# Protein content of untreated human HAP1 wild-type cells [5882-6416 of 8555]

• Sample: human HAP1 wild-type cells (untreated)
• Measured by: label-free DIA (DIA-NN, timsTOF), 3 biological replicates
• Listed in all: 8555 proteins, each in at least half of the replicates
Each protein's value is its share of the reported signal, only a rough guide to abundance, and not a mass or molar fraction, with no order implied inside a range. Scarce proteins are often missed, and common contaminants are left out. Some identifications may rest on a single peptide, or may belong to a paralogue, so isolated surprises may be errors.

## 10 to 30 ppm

| symbol | name |
| --- | --- |
| ABCC5 | ATP-binding cassette sub-family C member 5 |
| ABHD15 | Protein ABHD15 |
| ACAD10 | Acyl-CoA dehydrogenase family member 10 |
| ADAT3 | Probable inactive tRNA-specific adenosine deaminase-like protein 3 |
| ADCY9 | Adenylate cyclase type 9 |
| AEN | Apoptosis-enhancing nuclease |
| AFAP1 | Actin filament-associated protein 1 |
| AFG1L | AFG1-like ATPase |
| AGPAT2 | 1-acyl-sn-glycerol-3-phosphate acyltransferase beta |
| AIRIM | AFG2-interacting ribosome maturation factor |
| ALAS1 | 5-aminolevulinate synthase, non-specific, mitochondrial |
| ALG11 | GDP-Man:Man(3)GlcNAc(2)-PP-Dol alpha-1,2-mannosyltransferase |
| ALG13 | UDP-N-acetylglucosamine transferase subunit ALG13 |
| ALPK1 | Alpha-protein kinase 1 |
| AMOTL1 | Angiomotin-like protein 1 |
| ANAPC16 | Anaphase-promoting complex subunit 16 |
| ANKRD11 | Ankyrin repeat domain-containing protein 11 |
| AP1AR | AP-1 complex-associated regulatory protein |
| AP4E1 | AP-4 complex subunit epsilon-1 |
| AP4S1 | AP-4 complex subunit sigma-1 |
| APBA2 | Amyloid-beta A4 precursor protein-binding family A member 2 |
| ARFRP1 | ADP-ribosylation factor-related protein 1 |
| ARHGAP10 | Rho GTPase-activating protein 10 |
| ARHGAP45 | Rho GTPase-activating protein 45 |
| ARHGEF11 | Rho guanine nucleotide exchange factor 11 |
| ARHGEF40 | Rho guanine nucleotide exchange factor 40 |
| ARL14EP | ARL14 effector protein |
| ARL6IP1 | ADP-ribosylation factor-like protein 6-interacting protein 1 |
| ARSB | Arylsulfatase B |
| ARVCF | Splicing regulator ARVCF |
| ASAP1 | Arf-GAP with SH3 domain, ANK repeat and PH domain-containing protein 1 |
| ASL | Argininosuccinate lyase |
| ATG13 | Autophagy-related protein 13 |
| ATP13A3 | Polyamine-transporting ATPase 13A3 |
| B3GALNT2 | UDP-GalNAc:beta-1,3-N-acetylgalactosaminyltransferase 2 |
| B3GALT6 | Beta-1,3-galactosyltransferase 6 |
| B4GALT1 | Beta-1,4-galactosyltransferase 1 |
| BAG1 | BAG family molecular chaperone regulator 1 |
| BAG3 | BAG family molecular chaperone regulator 3 |
| BCKDK | Branched-chain alpha-ketoacid dehydrogenase kinase |
| BCL9 | B-cell CLL/lymphoma 9 protein |
| BECN1 | Beclin-1 |
| BIN3 | Bridging integrator 3 |
| BLTP3B | Bridge-like lipid transfer protein family member 3B |
| BMP2K | BMP-2-inducible protein kinase |
| BNIP3L | BCL2/adenovirus E1B 19 kDa protein-interacting protein 3-like |
| BORCS6 | BLOC-1-related complex subunit 6 |
| BRAF | Serine/threonine-protein kinase B-raf |
| BRPF1 | Peregrin |
| BRSK2 | Serine/threonine-protein kinase BRSK2 |
| BRWD1 | Bromodomain and WD repeat-containing protein 1 |
| BTBD10 | BTB/POZ domain-containing protein 10 |
| C15orf40 | UPF0235 protein C15orf40 |
| C1orf159 | Uncharacterized protein C1orf159 |
| C1orf50 | Uncharacterized protein C1orf50 |
| C2CD2 | C2 domain-containing protein 2 |
| C3orf38 | Uncharacterized protein C3orf38 |
| C6orf47 | Uncharacterized protein C6orf47 |
| C8orf82 | UPF0598 protein C8orf82 |
| C9orf72 | Guanine nucleotide exchange factor C9orf72 |
| CAMK4 | Calcium/calmodulin-dependent protein kinase type IV |
| CAMKK2 | Calcium/calmodulin-dependent protein kinase kinase 2 |
| CAMKV | CaM kinase-like vesicle-associated protein |
| CARMIL2 | Capping protein, Arp2/3 and myosin-I linker protein 2 |
| CASC3 | Protein CASC3 |
| CCDC117 | Coiled-coil domain-containing protein 117 |
| CCDC127 | Coiled-coil domain-containing protein 127 |
| CCDC28B | Coiled-coil domain-containing protein 28B |
| CCT6B | T-complex protein 1 subunit zeta-2 |
| CDC26 | Anaphase-promoting complex subunit CDC26 |
| CDC42SE2 | CDC42 small effector protein 2 |
| CDKN2C | Cyclin-dependent kinase 4 inhibitor C |
| CDR2 | Cerebellar degeneration-related protein 2 |
| CEBPB | CCAAT/enhancer-binding protein beta |
| CENPS | Centromere protein S |
| CEP250 | Centrosome-associated protein CEP250 |
| CEP350 | Centrosome-associated protein 350 |
| CETN3 | Centrin-3 |
| CHD9 | Chromodomain-helicase-DNA-binding protein 9 |
| CHMP6 | Charged multivesicular body protein 6 |
| CHN1 | N-chimaerin |
| CHSY1 | Chondroitin sulfate synthase 1 |
| CIC | Protein capicua homolog |
| CINP | Cyclin-dependent kinase 2-interacting protein |
| CIR1 | Corepressor interacting with RBPJ 1 |
| CKM | Creatine kinase M-type |
| CLCN3 | H(+)/Cl(-) exchange transporter 3 |
| CLIP2 | CAP-Gly domain-containing linker protein 2 |
| CMIP | C-Maf-inducing protein |
| CMTR2 | Cap-specific mRNA (nucleoside-2'-O-)-methyltransferase 2 |
| CNPY3 | Protein canopy homolog 3 |
| CNPY4 | Protein canopy homolog 4 |
| CNTNAP1 | Contactin-associated protein 1 |
| CNTNAP3B/CNTNAP3 | Contactin-associated protein-like 3B |
| COL18A1 | Collagen alpha-1(XVIII) chain |
| COL2A1 | Collagen alpha-1(II) chain |
| COMMD5 | COMM domain-containing protein 5 |
| COQ3 | Ubiquinone biosynthesis O-methyltransferase, mitochondrial |
| COQ7 | NADPH-dependent 3-demethoxyubiquinone 3-hydroxylase, mitochondrial |
| COX11 | Cytochrome c oxidase assembly protein COX11, mitochondrial |
| CPLX1 | Complexin-1 |
| CRTC3 | CREB-regulated transcription coactivator 3 |
| CRYGD | Gamma-crystallin D |
| CTDNEP1 | CTD nuclear envelope phosphatase 1 |
| CTSH | Pro-cathepsin H |
| CYB5R4 | Cytochrome b5 reductase 4 |
| CYBRD1 | Plasma membrane ascorbate-dependent reductase CYBRD1 |
| CYP2U1 | Cytochrome P450 2U1 |
| DCAF15 | DDB1- and CUL4-associated factor 15 |
| DCAF16 | DDB1- and CUL4-associated factor 16 |
| DDA1 | DET1- and DDB1-associated protein 1 |
| DENND1A | DENN domain-containing protein 1A |
| DGKE | Diacylglycerol kinase epsilon |
| DHDDS | Dehydrodolichyl diphosphate synthase complex subunit DHDDS |
| DHRS13 | Dehydrogenase/reductase SDR family member 13 |
| DHRS3 | Short-chain dehydrogenase/reductase 3 |
| DHRS7B | Dehydrogenase/reductase SDR family member 7B |
| DHX34 | Probable ATP-dependent RNA helicase DHX34 |
| DIP2C | Disco-interacting protein 2 homolog C |
| DLG5 | Disks large homolog 5 |
| DMAC2 | Distal membrane-arm assembly complex protein 2 |
| DMD | Dystrophin |
| DMPK | Myotonin-protein kinase |
| DNAJB9 | DnaJ homolog subfamily B member 9 |
| DNAJC6 | Auxilin |
| DOP1B | Protein DOP1B |
| DPH3 | Diphthamide biosynthesis protein 3 |
| DPY19L3 | Protein C-mannosyl-transferase DPY19L3 |
| DSC2 | Desmocollin-2 |
| DSTYK | Dual serine/threonine and tyrosine protein kinase |
| DZIP3 | E3 ubiquitin-protein ligase DZIP3 |
| EEF1AKMT2 | EEF1A lysine methyltransferase 2 |
| EEF1AKMT4-ECE2 | EEF1AKMT4-ECE2 readthrough transcript protein |
| EEPD1 | Endonuclease/exonuclease/phosphatase family domain-containing protein 1 |
| EFNB3 | Ephrin-B3 |
| EFR3A | Protein EFR3 homolog A |
| ELOVL1 | Very long chain fatty acid elongase 1 |
| ELP4 | Elongator complex protein 4 |
| ELP5 | Elongator complex protein 5 |
| EML1 | Echinoderm microtubule-associated protein-like 1 |
| ENDOD1 | Endonuclease domain-containing 1 protein |
| EP400P1 | Putative EP400-like protein |
| EPB41L1 | Band 4.1-like protein 1 |
| EPDR1 | Mammalian ependymin-related protein 1 |
| EPHB2 | Ephrin type-B receptor 2 |
| EPM2AIP1 | EPM2A-interacting protein 1 |
| EPOP | Elongin BC and Polycomb repressive complex 2-associated protein |
| ERCC5 | DNA excision repair protein ERCC-5 |
| ERCC6 | DNA excision repair protein ERCC-6 |
| ERCC8 | DNA excision repair protein ERCC-8 |
| EVI5 | Ecotropic viral integration site 5 protein homolog |
| EXT2 | Exostosin-2 |
| FAAP100 | Fanconi anemia core complex-associated protein 100 |
| FADD | FAS-associated death domain protein |
| FAM118B | Protein FAM118B |
| FAM124A | Protein FAM124A |
| FAM241A | Uncharacterized protein FAM241A |
| FAM241B | Protein FAM241B |
| FAM76A | Protein FAM76A |
| FAM98C | Protein FAM98C |
| FAR2 | Fatty acyl-CoA reductase 2 |
| FARS2 | Phenylalanine--tRNA ligase, mitochondrial |
| FASTKD1 | FAST kinase domain-containing protein 1, mitochondrial |
| FBXL20 | F-box/LRR-repeat protein 20 |
| FBXO21 | F-box only protein 21 |
| FBXO42 | F-box only protein 42 |
| FBXW8 | F-box/WD repeat-containing protein 8 |
| FCHO2 | F-BAR domain only protein 2 |
| FCHSD2 | F-BAR and double SH3 domains protein 2 |
| FEZ2 | Fasciculation and elongation protein zeta-2 |
| FGD1 | FYVE, RhoGEF and PH domain-containing protein 1 |
| FKBP14 | Peptidyl-prolyl cis-trans isomerase FKBP14 |
| FLCN | Folliculin |
| FOXJ3 | Forkhead box protein J3 |
| FOXO3 | Forkhead box protein O3 |
| FRA10AC1 | Protein FRA10AC1 |
| FRMD8 | FERM domain-containing protein 8 |
| FUT8 | Alpha-(1,6)-fucosyltransferase |
| G2E3 | G2/M phase-specific E3 ubiquitin-protein ligase |
| GAB1 | GRB2-associated-binding protein 1 |
| GAB2 | GRB2-associated-binding protein 2 |
| GAS2L3 | GAS2-like protein 3 |
| GBA2 | Non-lysosomal glucosylceramidase |
| GCH1 | GTP cyclohydrolase 1 |
| GDPGP1 | GDP-D-glucose phosphorylase 1 |
| GGCX | Vitamin K-dependent gamma-carboxylase |
| GK5 | Glycerol kinase 5 |
| GLCE | D-glucuronyl C5-epimerase |
| GMPR | GMP reductase 1 |
| GNPTAB | N-acetylglucosamine-1-phosphotransferase subunits alpha/beta |
| GPATCH1 | G patch domain-containing protein 1 |
| GPBP1 | Vasculin |
| GPC6 | Glypican-6 |
| GPR89A/GPR89B | Golgi pH regulator A |
| GSDME | Gasdermin-E |
| GSTM2 | Glutathione S-transferase Mu 2 |
| GTF2A1 | Transcription initiation factor IIA subunit 1 |
| GTF2IRD1 | General transcription factor II-I repeat domain-containing protein 1 |
| GTF3C6 | General transcription factor 3C polypeptide 6 |
| GYG2 | Glycogenin-2 |
| HAAO | 3-hydroxyanthranilate 3,4-dioxygenase |
| HASPIN | Serine/threonine-protein kinase haspin |
| HAUS2 | HAUS augmin-like complex subunit 2 |
| HAUS7 | HAUS augmin-like complex subunit 7 |
| HDAC8 | Histone deacetylase 8 |
| HDAC9 | Histone deacetylase 9 |
| HDDC3 | Guanosine-3',5'-bis(diphosphate) 3'-pyrophosphohydrolase MESH1 |
| HEATR6 | HEAT repeat-containing protein 6 |
| HERC5 | E3 ISG15--protein ligase HERC5 |
| HGSNAT | Heparan-alpha-glucosaminide N-acetyltransferase |
| HIPK2 | Homeodomain-interacting protein kinase 2 |
| HIVEP1 | Zinc finger protein 40 |
| HMGCR | 3-hydroxy-3-methylglutaryl-coenzyme A reductase |
| HOMER3 | Homer protein homolog 3 |
| HPS5 | BLOC-2 complex member HPS5 |
| IFT56 | Intraflagellar transport protein 56 |
| IFT81 | Intraflagellar transport protein 81 homolog |
| IKBKB | Inhibitor of nuclear factor kappa-B kinase subunit beta |
| INO80 | Chromatin-remodeling ATPase INO80 |
| INPP5K | Inositol polyphosphate 5-phosphatase K |
| ITPKA | Inositol-trisphosphate 3-kinase A |
| ITPRID2 | Protein ITPRID2 |
| JADE1 | Protein Jade-1 |
| JAG1 | Protein jagged-1 |
| JPH1 | Junctophilin-1 |
| JRKL | Jerky protein homolog-like |
| KANK2 | KN motif and ankyrin repeat domain-containing protein 2 |
| KANSL2 | KAT8 regulatory NSL complex subunit 2 |
| KANSL3 | KAT8 regulatory NSL complex subunit 3 |
| KAT14 | Cysteine-rich protein 2-binding protein |
| KAT5 | Histone acetyltransferase KAT5 |
| KAT6A | Histone acetyltransferase KAT6A |
| KBTBD8 | Kelch repeat and BTB domain-containing protein 8 |
| KHDRBS3 | KH domain-containing, RNA-binding, signal transduction-associated protein 3 |
| KHNYN | Protein KHNYN |
| KIAA0319L | Dyslexia-associated protein KIAA0319-like protein |
| KIAA0586 | Protein TALPID3 |
| KIAA0930 | Uncharacterized protein KIAA0930 |
| KIAA1217 | Sickle tail protein homolog |
| KIAA1671 | Uncharacterized protein KIAA1671 |
| KIF18A | Kinesin-like protein KIF18A |
| KIF3B | Kinesin-like protein KIF3B |
| KLHDC2 | Kelch domain-containing protein 2 |
| KLHDC3 | Kelch domain-containing protein 3 |
| KLHL11 | Kelch-like protein 11 |
| KLHL36 | Kelch-like protein 36 |
| KLHL9 | Kelch-like protein 9 |
| KLRG2 | Killer cell lectin-like receptor subfamily G member 2 |
| KRIT1 | Krev interaction trapped protein 1 |
| KSR1 | Kinase suppressor of Ras 1 |
| LAPTM4A | Lysosomal-associated transmembrane protein 4A |
| LARP6 | La-related protein 6 |
| LDOC1 | Protein LDOC1 |
| LGALS7 | Galectin-7 |
| LIN37 | Protein lin-37 homolog |
| LIN9 | Protein lin-9 homolog |
| LPCAT3 | Lysophospholipid acyltransferase 5 |
| LPP | Lipoma-preferred partner |
| LRCH1 | Leucine-rich repeat and calponin homology domain-containing protein 1 |
| LRRC8C | Volume-regulated anion channel subunit LRRC8C |
| LSM10 | U7 snRNA-associated Sm-like protein LSm10 |
| LSM11 | U7 snRNA-associated Sm-like protein LSm11 |
| LYSMD1 | LysM and putative peptidoglycan-binding domain-containing protein 1 |
| MACO1 | Macoilin |
| MAF1 | Repressor of RNA polymerase III transcription MAF1 homolog |
| MAFF | Transcription factor MafF |
| MALT1 | Mucosa-associated lymphoid tissue lymphoma translocation protein 1 |
| MAP2 | Microtubule-associated protein 2 |
| MAP9 | Microtubule-associated protein 9 |
| MAPK7 | Mitogen-activated protein kinase 7 |
| MAPK8 | Mitogen-activated protein kinase 8 |
| MCFD2 | Multiple coagulation factor deficiency protein 2 |
| MED10 | Mediator of RNA polymerase II transcription subunit 10 |
| MED27 | Mediator of RNA polymerase II transcription subunit 27 |
| MEF2C | Myocyte-specific enhancer factor 2C |
| MEIOC | Meiosis-specific coiled-coil domain-containing protein MEIOC |
| METTL8 | tRNA N(3)-cytidine methyltransferase METTL8, mitochondrial |
| MEX3D | RNA-binding protein MEX3D |
| MFSD8 | Major facilitator superfamily domain-containing protein 8 |
| MICU2 | Calcium uptake protein 2, mitochondrial |
| MINDY3 | Ubiquitin carboxyl-terminal hydrolase MINDY-3 |
| MLYCD | Malonyl-CoA decarboxylase, mitochondrial |
| MND1 | Meiotic nuclear division protein 1 homolog |
| MOB3B | MOB kinase activator 3B |
| MORC2 | ATPase MORC2 |
| MPPED2 | Metallophosphoesterase MPPED2 |
| MSH4 | MutS protein homolog 4 |
| MSL1 | Male-specific lethal 1 homolog |
| MSRA | Mitochondrial peptide methionine sulfoxide reductase |
| MT-ND5 | NADH-ubiquinone oxidoreductase chain 5 |
| MTCL1 | Microtubule cross-linking factor 1 |
| MTERF1 | Transcription termination factor 1, mitochondrial |
| MTFMT | Methionyl-tRNA formyltransferase, mitochondrial |
| MTHFR | Methylenetetrahydrofolate reductase (NADPH) |
| MTMR10 | Myotubularin-related protein 10 |
| MTMR4 | Phosphatidylinositol-3,5-bisphosphate 3-phosphatase MTMR4 |
| MUL1 | Mitochondrial ubiquitin ligase activator of NFKB 1 |
| MXI1 | Max-interacting protein 1 |
| MYBL2 | Myb-related protein B |
| N4BP2 | NEDD4-binding protein 2 |
| NAA40 | N-alpha-acetyltransferase 40 |
| NBEAL1 | Neurobeachin-like protein 1 |
| NCS1 | Neuronal calcium sensor 1 |
| NDUFAF5 | Arginine-hydroxylase NDUFAF5, mitochondrial |
| NDUFB7 | NADH dehydrogenase [ubiquinone] 1 beta subcomplex subunit 7 |
| NEDD9 | Enhancer of filamentation 1 |
| NEK1 | Serine/threonine-protein kinase Nek1 |
| NEK4 | Serine/threonine-protein kinase Nek4 |
| NFAT5 | Nuclear factor of activated T-cells 5 |
| NFIB | Nuclear factor 1 B-type |
| NFIX | Nuclear factor 1 X-type |
| NFX1 | Transcriptional repressor NF-X1 |
| NID1 | Nidogen-1 |
| NLRP2 | NACHT, LRR and PYD domains-containing protein 2 |
| NOL4L | Nucleolar protein 4-like |
| NOVA2 | RNA-binding protein Nova-2 |
| NPRL3 | GATOR1 complex protein NPRL3 |
| NT5C1A | Cytosolic 5'-nucleotidase 1A |
| NTAN1 | Protein N-terminal asparagine amidohydrolase |
| NTAQ1 | Protein N-terminal glutamine amidohydrolase |
| NUDT15 | Nucleotide triphosphate diphosphatase NUDT15 |
| NUDT4B | Diphosphoinositol polyphosphate phosphohydrolase NUDT4B |
| OSBPL10 | Oxysterol-binding protein-related protein 10 |
| P4HTM | Transmembrane prolyl 4-hydroxylase |
| PALM2AKAP2 | PALM2-AKAP2 fusion protein |
| PAN3 | PAN2-PAN3 deadenylation complex subunit PAN3 |
| PATJ | InaD-like protein |
| PCCA | Propionyl-CoA carboxylase alpha chain, mitochondrial |
| PCNT | Pericentrin |
| PDE8A | High affinity cAMP-specific and IBMX-insensitive 3',5'-cyclic phosphodiesterase 8A |
| PDP2 | [Pyruvate dehydrogenase [acetyl-transferring]]-phosphatase 2, mitochondrial |
| PDSS2 | All trans-polyprenyl-diphosphate synthase PDSS2 |
| PDZD8 | PDZ domain-containing protein 8 |
| PEAK1 | Inactive tyrosine-protein kinase PEAK1 |
| PHAF1 | Phagosome assembly factor 1 |
| PHYH | Phytanoyl-CoA dioxygenase, peroxisomal |
| PHYHIP | Phytanoyl-CoA hydroxylase-interacting protein |
| PIBF1 | Progesterone-induced-blocking factor 1 |
| PIEZO1 | Piezo-type mechanosensitive ion channel component 1 |
| PIK3C2B | Phosphatidylinositol 4-phosphate 3-kinase C2 domain-containing subunit beta |
| PIK3R1 | Phosphatidylinositol 3-kinase regulatory subunit alpha |
| PIP4P1 | Type 1 phosphatidylinositol 4,5-bisphosphate 4-phosphatase |
| PIP5K1C | Phosphatidylinositol 4-phosphate 5-kinase type-1 gamma |
| PLCG2 | 1-phosphatidylinositol 4,5-bisphosphate phosphodiesterase gamma-2 |
| PLEKHA1 | Pleckstrin homology domain-containing family A member 1 |
| PLEKHM2 | Pleckstrin homology domain-containing family M member 2 |
| PLEKHO2 | Pleckstrin homology domain-containing family O member 2 |
| PMM1 | Phosphomannomutase 1 |
| PNISR | Arginine/serine-rich protein PNISR |
| POGK | Pogo transposable element with KRAB domain |
| POLR2M | DNA-directed RNA polymerase II subunit GRINL1A |
| POLR3K | DNA-directed RNA polymerase III subunit RPC10 |
| PPFIBP2 | Liprin-beta-2 |
| PPP1R12C | Protein phosphatase 1 regulatory subunit 12C |
| PPP1R3D | Protein phosphatase 1 regulatory subunit 3D |
| PPP4R4 | Serine/threonine-protein phosphatase 4 regulatory subunit 4 |
| PRAMEF22 | PRAME family member 22 |
| PRELID1 | PRELI domain-containing protein 1, mitochondrial |
| PRKAR2B | cAMP-dependent protein kinase type II-beta regulatory subunit |
| PRKCE | Protein kinase C epsilon type |
| PRMT6 | Protein arginine N-methyltransferase 6 |
| PROSER1 | Proline and serine-rich protein 1 |
| PRPF40B | Pre-mRNA-processing factor 40 homolog B |
| PRXL2A | Peroxiredoxin-like 2A |
| PRXL2C | Peroxiredoxin-like 2C |
| PSMC3IP | Homologous-pairing protein 2 homolog |
| PTPN14 | Tyrosine-protein phosphatase non-receptor type 14 |
| PTPRD | Receptor-type tyrosine-protein phosphatase delta |
| PTPRU | Receptor-type tyrosine-protein phosphatase U |
| PXK | PX domain-containing protein kinase-like protein |
| QPRT | Nicotinate-nucleotide pyrophosphorylase [carboxylating] |
| R3HCC1L | Coiled-coil domain-containing protein R3HCC1L |
| RAB11FIP5 | Rab11 family-interacting protein 5 |
| RAB2B | Ras-related protein Rab-2B |
| RAB3IL1 | Guanine nucleotide exchange factor for Rab-3A |
| RABGAP1L | Rab GTPase-activating protein 1-like, isoform 10 |
| RALGPS2 | Ras-specific guanine nucleotide-releasing factor RalGPS2 |
| RASA3 | Ras GTPase-activating protein 3 |
| RASAL2 | Ras GTPase-activating protein nGAP |
| RBSN | Rabenosyn-5 |
| RC3H2 | Roquin-2 |
| RCAN1 | Calcipressin-1 |
| RETREG1 | Reticulophagy regulator 1 |
| RFLNB | Refilin-B |
| RFX3 | Transcription factor RFX3 |
| RHBDD2 | Rhomboid domain-containing protein 2 |
| RILPL1 | RILP-like protein 1 |
| RLIM | E3 ubiquitin-protein ligase RLIM |
| RNASEH1 | Ribonuclease H1 |
| RNF10 | E3 ubiquitin-protein ligase RNF10 |
| RNF141 | RING finger protein 141 |
| RNF220 | E3 ubiquitin-protein ligase RNF220 |
| RNF31 | E3 ubiquitin-protein ligase RNF31 |
| RNPC3 | RNA-binding region-containing protein 3 |
| RPP21 | Ribonuclease P protein subunit p21 |
| RPP25 | Ribonuclease P protein subunit p25 |
| RPS6KA4 | Ribosomal protein S6 kinase alpha-4 |
| RPUSD1 | RNA pseudouridylate synthase domain-containing protein 1 |
| RPUSD3 | Mitochondrial mRNA pseudouridine synthase RPUSD3 |
| RXRA | Retinoic acid receptor RXR-alpha |
| SAMD4B | Protein Smaug homolog 2 |
| SCAI | Protein SCAI |
| SDHAF3 | Succinate dehydrogenase assembly factor 3, mitochondrial |
| SECISBP2 | Selenocysteine insertion sequence-binding protein 2 |
| SEMA6A | Semaphorin-6A |
| SENP6 | Sentrin-specific protease 6 |
| SEPSECS | O-phosphoseryl-tRNA(Sec) selenium transferase |
| SEZ6L2 | Seizure 6-like protein 2 |
| SFXN3 | Sideroflexin-3 |
| SGPP1 | Sphingosine-1-phosphate phosphatase 1 |
| SHKBP1 | SH3KBP1-binding protein 1 |
| SIMC1 | SUMO-interacting motif-containing protein 1 |
| SIPA1 | Signal-induced proliferation-associated protein 1 |
| SIRT2 | NAD-dependent protein deacetylase sirtuin-2 |
| SKA1 | SKA complex subunit 1 |
| SKA2 | Spindle and kinetochore-associated protein 2 |
| SLAIN1 | SLAIN motif-containing protein 1 |
| SLC20A1 | Sodium-dependent phosphate transporter 1 |
| SLC26A2 | Sulfate transporter |
| SLC35A3 | UDP-N-acetylglucosamine transporter |
| SLC43A3 | Equilibrative nucleobase transporter 1 |
| SLC49A4 | Solute carrier family 49 member 4 |
| SMAD5 | Mothers against decapentaplegic homolog 5 |
| SMDT1 | Essential MCU regulator, mitochondrial |
| SMG7 | Nonsense-mediated mRNA decay factor SMG7 |
| SMIM26 | Small integral membrane protein 26 |
| SMPD1 | Sphingomyelin phosphodiesterase |
| SMYD4 | Protein-lysine N-methyltransferase SMYD4 |
| SNCB | Beta-synuclein |
| SNRNP48 | U11/U12 small nuclear ribonucleoprotein 48 kDa protein |
| SNTA1 | Alpha-1-syntrophin |
| SORL1 | Sortilin-related receptor |
| SOX5 | Transcription factor SOX-5 |
| SPIN4 | Spindlin-4 |
| SPRYD7 | SPRY domain-containing protein 7 |
| SSNA1 | Microtubule nucleation factor SSNA1 |
| STARD3 | StAR-related lipid transfer protein 3 |
| STEAP3 | Metalloreductase STEAP3 |
| STK10 | Serine/threonine-protein kinase 10 |
| STK32C | Serine/threonine-protein kinase 32C |
| STX10 | Syntaxin-10 |
| STX16 | Syntaxin-16 |
| STXBP2 | Syntaxin-binding protein 2 |
| SYDE1 | Rho GTPase-activating protein SYDE1 |
| SYT2 | Synaptotagmin-2 |
| TAF5L | TAF5-like RNA polymerase II p300/CBP-associated factor-associated factor 65 kDa subunit 5L |
| TAF9 | Transcription initiation factor TFIID subunit 9 |
| TANGO6 | Transport and Golgi organization protein 6 homolog |
| TARBP1 | tRNA (guanosine(18)-2'-O)-methyltransferase TARBP1 |
| TATDN3 | Deoxyribonuclease TATDN3 |
| TBC1D16 | TBC1 domain family member 16 |
| TBC1D22A | TBC1 domain family member 22A |
| TBL1X | F-box-like/WD repeat-containing protein TBL1X |
| TCF7L2 | Transcription factor 7-like 2 |
| TCIRG1 | V-type proton ATPase 116 kDa subunit a 3 |
| TCTN3 | Tectonic-3 |
| TDRD7 | Tudor domain-containing protein 7 |
| TECPR2 | Tectonin beta-propeller repeat-containing protein 2 |
| TENM3 | Teneurin-3 |
| TET1 | Methylcytosine dioxygenase TET1 |
| TET2 | Methylcytosine dioxygenase TET2 |
| TFE3 | Transcription factor E3 |
| TGFBR1 | TGF-beta receptor type-1 |
| THOC7 | THO complex subunit 7 |
| TIMM17A | Mitochondrial import inner membrane translocase subunit Tim17-A |
| TM7SF2 | Delta(14)-sterol reductase TM7SF2 |
| TMEM115 | Transmembrane protein 115 |
| TMEM131L | Transmembrane protein 131-like |
| TMEM132A | Transmembrane protein 132A |
| TMEM177 | Transmembrane protein 177 |
| TMEM245 | Transmembrane protein 245 |
| TMEM248 | Transmembrane protein 248 |
| TMEM259 | Membralin |
| TMEM35A | Novel acetylcholine receptor chaperone |
| TMEM63B | Mechanosensitive cation channel TMEM63B |
| TOR1B | Torsin-1B |
| TP53I11 | Tumor protein p53-inducible protein 11 |
| TRAPPC10 | Trafficking protein particle complex subunit 10 |
| TRAPPC2/TRAPPC2B | Trafficking protein particle complex subunit 2 |
| TRERF1 | Transcriptional-regulating factor 1 |
| TRIM14 | Tripartite motif-containing protein 14 |
| TRIO | Triple functional domain protein |
| TRMT61B | tRNA (adenine(58)-N(1))-methyltransferase, mitochondrial |
| TSEN2 | tRNA-splicing endonuclease subunit Sen2 |
| TTC21B | Tetratricopeptide repeat protein 21B |
| TTYH3 | Protein tweety homolog 3 |
| TUSC3 | Dolichyl-diphosphooligosaccharide--protein glycosyltransferase subunit TUSC3 |
| TWNK | Twinkle mtDNA helicase |
| TXNL4B | Thioredoxin-like protein 4B |
| TYSND1 | Peroxisomal leader peptide-processing protease |
| UBE2B | Ubiquitin-conjugating enzyme E2 B |
| UBE2L6 | Ubiquitin/ISG15-conjugating enzyme E2 L6 |
| UBE3D | E3 ubiquitin-protein ligase E3D |
| UBOX5 | RING finger protein 37 |
| UGCG | Ceramide glucosyltransferase |
| UPRT | Uracil phosphoribosyltransferase homolog |
| UQCC5 | Ubiquinol-cytochrome c reductase complex assembly factor 5 |
| USP37 | Ubiquitin carboxyl-terminal hydrolase 37 |
| VMA22 | Vacuolar ATPase assembly protein VMA22 |
| VPS13B | Intermembrane lipid transfer protein VPS13B |
| VPS13D | Intermembrane lipid transfer protein VPS13D |
| VPS26C | Vacuolar protein sorting-associated protein 26C |
| VPS54 | Vacuolar protein sorting-associated protein 54 |
| VPS8 | Vacuolar protein sorting-associated protein 8 homolog |
| VWA1 | von Willebrand factor A domain-containing protein 1 |
| WARS2 | Tryptophan--tRNA ligase, mitochondrial |
| WDR24 | GATOR2 complex protein WDR24 |
| WDR47 | WD repeat-containing protein 47 |
| WDR81 | WD repeat-containing protein 81 |
| WEE1 | Wee1-like protein kinase |
| WWC2 | Protein WWC2 |
| ZBED4 | Zinc finger BED domain-containing protein 4 |
| ZBTB11 | Zinc finger and BTB domain-containing protein 11 |
| ZDHHC5 | Palmitoyltransferase ZDHHC5 |
| ZDHHC7 | Palmitoyltransferase ZDHHC7 |
| ZEB1 | Zinc finger E-box-binding homeobox 1 |
| ZEB2 | Zinc finger E-box-binding homeobox 2 |
| ZFP91 | E3 ubiquitin-protein ligase ZFP91 |
| ZFYVE1 | Zinc finger FYVE domain-containing protein 1 |
| ZFYVE9 | Zinc finger FYVE domain-containing protein 9 |
| ZHX1 | Zinc fingers and homeoboxes protein 1 |
| ZMYM1 | Zinc finger MYM-type protein 1 |
| ZNF146 | Zinc finger protein OZF |
| ZNF217 | Zinc finger protein 217 |
| ZNF385B | Zinc finger protein 385B |
| ZNF451 | E3 SUMO-protein ligase ZNF451 |
| ZNF574 | Zinc finger protein 574 |
| ZNF580 | Zinc finger protein 580 |
| ZNF581 | Zinc finger protein 581 |
| ZNF629 | Zinc finger protein 629 |
| ZNF644 | Zinc finger protein 644 |
| ZNF800 | Zinc finger protein 800 |
| ZNF91 | Zinc finger protein 91 |
| ZNHIT3 | Zinc finger HIT domain-containing protein 3 |
| ZRANB1 | Ubiquitin thioesterase ZRANB1 |